# PDK regulatory protein1 (LOC732785) in Zea mays

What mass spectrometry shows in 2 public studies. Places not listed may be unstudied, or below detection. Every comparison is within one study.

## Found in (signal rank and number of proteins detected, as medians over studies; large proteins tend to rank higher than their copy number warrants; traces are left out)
  leaf — no. 540 of 1500 (2 studies, 220 to 850)

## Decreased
  low nitrogen (10% N) vs high nitrogen (100% N) — leaves of popcorn inbred line P2 (high nitrogen use efficiency) at V6 stage — 2.4-fold (n=3)
  low nitrogen (10% N) vs high nitrogen (100% N) — leaves of popcorn inbred line L80 (low nitrogen use efficiency) at V6 stage — 1.6-fold (n=3)